PP_2928 Saccharopine dehydrogenase in Pseudomonas putida

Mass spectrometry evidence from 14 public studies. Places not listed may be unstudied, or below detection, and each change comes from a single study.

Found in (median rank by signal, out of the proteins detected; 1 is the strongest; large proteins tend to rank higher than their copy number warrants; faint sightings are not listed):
cultured cells; no. 250 of 2000 (14 studies, middle half 200 to 280)

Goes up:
isoprenol vs no isoprenol — Pseudomonas putida KT2440 strain HGL0638 cultured in M9 glucose medium — 1.7× (n=3)

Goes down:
gacA deletion vs parent strain — engineered Pseudomonas putida KT2440 strain 2162 cells — 2× (n=4)
acetate vs glucose as carbon source — Pseudomonas putida KT2440 wild-type strain cultures — 2.7× (n=3)
48 h vs 8 h in deepwell plates — Pseudomonas putida KT2440 engineered strain 2595 — 1.7× (n=3)
48 h vs 8 h in tubes — Pseudomonas putida KT2440 engineered strain 2595 — 1.5× (n=3)
CRISPRi of PP_0812, PP_0815 vs control strain — Pseudomonas putida KT2440 isoprenol-producing CRISPRi strains — 1.6× (n=3)
CRISPRi of PP_0812, PP_4189 vs control strain — Pseudomonas putida KT2440 isoprenol-producing CRISPRi strains — 1.5× (n=3)
CRISPRi PP_0813+PP_0814+PP_0815 vs control strain — Pseudomonas putida KT2440 CRISPRi strains engineered for isoprenol production — 1.8× (n=3)
CRISPRi PP_0814+PP_0815+PP_1506 vs control strain — Pseudomonas putida KT2440 CRISPRi strains engineered for isoprenol production — 1.6× (n=3)